# CRPK1, Cold-responsive protein kinase 1 in Arabidopsis thaliana

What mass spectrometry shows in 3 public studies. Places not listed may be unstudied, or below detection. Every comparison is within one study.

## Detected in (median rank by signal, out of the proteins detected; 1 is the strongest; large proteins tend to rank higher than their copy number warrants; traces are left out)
* embryo [no. 380 of 1900 (1 study)]

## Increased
* leaves of 28-day-old Arabidopsis thaliana plants; pNHP1 line vs wild type: 2.5-fold (n=3)
* leaves of 28-day-old Arabidopsis thaliana plants; pNHP2 line vs wild type: 2.3-fold (n=3)

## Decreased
* roots of 11-day-old Arabidopsis thaliana seedlings; 10 mM KNO3 vs 1 mM KNO3, in anac mutant: 2.9-fold (n=3)